# Arabidopsis thaliana N-(sulfonatooxy)alkenimidothioic acid sulfate-lyase (epithionitrile-forming) (ESP)

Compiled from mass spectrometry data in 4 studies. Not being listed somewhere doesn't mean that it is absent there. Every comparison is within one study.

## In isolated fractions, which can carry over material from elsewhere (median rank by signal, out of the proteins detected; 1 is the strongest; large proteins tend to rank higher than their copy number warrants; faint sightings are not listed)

  leaf apoplast, apoplastic fluid (Arabidopsis thaliana with Albugo laibachii)	no. 4 of 2000 (1 study)
  leaf apoplast, apoplastic fluid	no. 6 of 1800 (1 study)
  leaf apoplast, apoplastic fluid (Arabidopsis thaliana with Albugo candida)	no. 28 of 2000 (1 study)
  rosette, apoplast	no. 41 of 780 (1 study)
  seed, polysomes	no. 1600 of 6400 (1 study)

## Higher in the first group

  seeds of Arabidopsis thaliana accession Cvi-0 vs seeds of Arabidopsis thaliana accession Col-0 | Cvi-0 vs Col-0, freshly harvested seeds, monosomal fraction | quantified only in Cvi FH mono (n=3)

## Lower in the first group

  seeds of Arabidopsis thaliana accession Cvi-0 | imbibed (48 h) vs after-ripened seeds, monosomal fraction | 25-fold (n=3)

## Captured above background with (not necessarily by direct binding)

  anti-FLAG pull-downs from leaves of Arabidopsis thaliana Col-0 plants | FLAG-His-ZTL decoy pull-down vs FLAG-His-GFP pull-down | quantified only in ZTL decoy (n=3)
  anti-FLAG pull-downs from leaves of Arabidopsis thaliana Col-0 plants | FLAG-His-ZTL decoy pull-down vs untransformed Col-0 pull-down | quantified only in ZTL decoy (n=3)